# HSPB2 (Heat shock protein beta-2), Homo sapiens

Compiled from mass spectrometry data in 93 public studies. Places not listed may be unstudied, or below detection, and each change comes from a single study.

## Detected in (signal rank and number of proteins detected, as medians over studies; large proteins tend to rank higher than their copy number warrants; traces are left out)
- cardiac organoids; no. 240 of 5200 (2 studies, 170 to 320)
- type 2 skeletal muscle fibers; no. 150 of 1900 (1 study)
- type 1 skeletal muscle fibers; no. 220 of 1900 (1 study)
- left ventricle myocardium; no. 300 of 2700 (3 studies, 120 to 360)
- skeletal muscle fibers; no. 280 of 2200 (7 studies, 120 to 370)
- left ventricle; no. 450 of 5000 (5 studies, 260 to 560)
- right ventricle myocardium; no. 320 of 2600 (1 study)
- cardiac microtissue; no. 380 of 3300 (1 study)
- right atrial appendage; no. 430 of 3900 (1 study)
- skeletal muscle; no. 340 of 2000 (16 studies, middle half 200 to 410)
- left atrium; no. 560 of 5300 (1 study)
- myocardium; no. 430 of 2800 (1 study)
- heart left ventricle; no. 460 of 3100 (5 studies, 230 to 1300)
- interventricular septum; no. 670 of 5400 (1 study)
- right atrium; no. 670 of 5200 (2 studies, 440 to 900)
- muscle-tendon tissue; no. 530 of 3000 (1 study)
- soleus muscle; no. 690 of 4700 (2 studies, 600 to 790)
- iPSC-derived cardiomyocytes; no. 750 of 4600 (6 studies, 350 to 1200)
- heart; no. 660 of 3500 (4 studies, 410 to 740)
- left atrial appendage; no. 540 of 2200 (1 study)
- myotubes; no. 670 of 2300 (2 studies, 430 to 910)
- stem cell-derived cardiomyocyte aggregates; no. 950 of 4000 (1 study)
- anterior lens capsule; no. 1900 of 5500 (1 study)
- OMM2.5 cells; no. 2000 of 3400 (1 study)
- subcutaneous adipose tissue; no. 2500 of 4800 (2 studies, 1700 to 3200)
- mitral valve; no. 2000 of 3000 (1 study)
- iPSC-derived myoblasts; no. 2800 of 5700 (1 study)
- oral squamous cell carcinoma; no. 2600 of 4600 (1 study)
- MEL202 R625G-DEG cells; no. 4100 of 7900 (1 study)
- dermal fibroblasts; no. 3400 of 5300 (4 studies, 2700 to 4000)
- iPSC-derived cardiac cells; no. 3800 of 6800 (1 study)
- OVCAR-8 cells; no. 3600 of 6000 (1 study)
- skin fibroblasts; no. 4200 of 7300 (2 studies, 3100 to 5200)
- RCC4 cells; no. 3900 of 6300 (1 study)
- articular chondrocytes; no. 4200 of 7200 (1 study)
- cultured adipocytes; no. 4100 of 6000 (1 study)
- bone marrow mesenchymal stromal cells; no. 4100 of 5800 (1 study)
- midbrain organoids; no. 4200 of 6300 (1 study)
- head and neck squamous cell carcinoma tumor; no. 5300 of 9200 (1 study)
- HCT116 cells; no. 7400 of 11000 (1 study)

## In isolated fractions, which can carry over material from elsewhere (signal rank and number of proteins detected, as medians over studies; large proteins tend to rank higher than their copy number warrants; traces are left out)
- myotubes, culture medium; no. 230 of 2500 (1 study)
- iPSC-derived cardiomyocytes, culture medium; no. 200 of 1500 (1 study)

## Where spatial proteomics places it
- cytosol; SGBS adipocytes

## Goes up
- osteogenic induction for 14 days vs growth medium (day 0), mock control cells — human ASC/TERT1 adipose-derived mesenchymal stem cells carrying an empty vector — quantified only in mock day 14 (n=3)
- testosterone, follistatin and myokine cocktail combined vs untreated — human embryonic stem cell-derived skeletal muscle myotubes (GENEA016 line) differentiated in culture — 6× (n=3)
- follistatin vs untreated — human embryonic stem cell-derived skeletal muscle myotubes (GENEA016 line) differentiated in culture — 3.1× (n=3)
- differentiation day 2 (48 h) vs proliferating myoblasts (day -1) — immortalized human KM155C25 skeletal muscle satellite cells — 1.9× (n=3)
- differentiation day 3 (72 h) vs proliferating myoblasts (day -1) — immortalized human KM155C25 skeletal muscle satellite cells — 3.4× (n=3)
- differentiation day 4 (96 h) vs proliferating myoblasts (day -1) — immortalized human KM155C25 skeletal muscle satellite cells — 4.4× (n=3)
- differentiation medium vs proliferation medium — immortalized human skeletal muscle cells (7304.1 line) in differentiation medium vs immortalized human skeletal muscle cells (7304.1 line) in proliferation medium — quantified only in differentiated control (n=3)
- IGF1 supplementation vs none, day 5 of differentiation — primary human myotubes differentiated in culture from skeletal muscle myoblasts in serum-free medium — 3.7× (n=4)
- IGF1 supplementation vs none, day 8 of differentiation — primary human myotubes differentiated in culture from skeletal muscle myoblasts in serum-free medium — 2× (n=4)
- IGF1 supplementation vs none, day 9 of differentiation — primary human myotubes differentiated in culture from skeletal muscle myoblasts in serum-free medium — 1.6× (n=4)
- IGF1 supplementation vs none, day 10 of differentiation — primary human myotubes differentiated in culture from skeletal muscle myoblasts in serum-free medium — 2.1× (n=4); this study has 2 more such comparisons
- doxycycline-induced CDS2 knockout vs DMSO vehicle — human OMM2.5 uveal melanoma cells expressing Cas9 with a doxycycline-inducible CDS2 sgRNA — 1.6× (n=3)
- HFrEF with right ventricular dysfunction vs non-failing donor hearts — right ventricular myocardium of human hearts — 1.9× (n=10)

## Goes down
- thalidomide-degrader-resistant vs parental — human A1847 ovarian cancer cells — quantified only in parental (n=4)
- triple-negative breast tumor vs matched adjacent non-tumor tissue — surgically resected breast tissue from patients with triple-negative breast cancer — 4.9× (n=9)
- embryoid body differentiation vs undifferentiated stem cells — embryoid bodies differentiated from human HS980 embryonic stem cells vs human HS980 embryonic stem cells — 1.8× (n=3)
- iPSC 201B7 vs parental dermal fibroblasts — human induced pluripotent stem cells 201B7 vs human dermal fibroblasts HDF1388 in culture — quantified only in Fibroblasts (n=3)
- activation for 6 h vs unstimulated — human Jurkat T cells — 3.4× (n=3)

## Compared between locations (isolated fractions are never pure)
- primary adipocytes vs stromal vascular fraction — Homo sapiens — 3.2× higher (n=7)